Amino acids and related metabolites in uninoculated roots of a clubroot-resistant Brassica napus line, day 1

Roots of a clubroot-resistant doubled-haploid oilseed rape (canola) line were sampled one day after a mock (uninoculated) treatment and analysed by hydrophilic-interaction LC-MS in positive mode. Each sample pooled roots from several seedlings. Clubroot is caused by Plasmodiophora brassicae, an obligate biotrophic protist that infects Brassica roots and induces galls. These roots serve as the healthy baseline for the resistant genotype.

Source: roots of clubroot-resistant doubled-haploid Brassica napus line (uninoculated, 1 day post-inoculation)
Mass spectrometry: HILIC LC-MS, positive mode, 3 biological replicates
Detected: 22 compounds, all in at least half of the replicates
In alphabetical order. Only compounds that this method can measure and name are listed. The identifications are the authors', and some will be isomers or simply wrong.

2-Aminoadipic acid
Alanine
Asparagine
Aspartic acid
Betaine
Citrulline
Glutamine
Histidine
Homoserine
Isoleucine
Kynurenine
Leucine
Methionine
Phenylalanine
Proline
S-Adenosylhomocysteine
Sarcosine
Serine
Threonine
Tryptophan
Tyrosine
Valine

The panel is a defined set of compounds, mostly proteinogenic amino acids plus a few related metabolites such as betaine, citrulline, homoserine and S-adenosylhomocysteine. It is not an untargeted survey of everything in the root.